**Atg2, Autophagy-related 2, isoform A, Drosophila melanogaster**

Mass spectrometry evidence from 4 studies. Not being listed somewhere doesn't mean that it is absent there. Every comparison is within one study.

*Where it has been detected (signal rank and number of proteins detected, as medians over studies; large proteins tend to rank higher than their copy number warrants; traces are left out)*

S2R+ cells | no. 1100 of 4200 (1 study)
prepupa | no. 2400 of 6900 (1 study)
larva | no. 2500 of 5000 (1 study)

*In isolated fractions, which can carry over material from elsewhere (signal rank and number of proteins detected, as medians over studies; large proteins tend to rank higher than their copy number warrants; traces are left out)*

S2 cells, lipid droplets | no. 700 of 4100 (1 study)

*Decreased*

POLγ exonuclease-deficient mtDNA mutator vs tamas wild-type control — fat body of third instar Drosophila melanogaster larvae — 1.7x (n=4)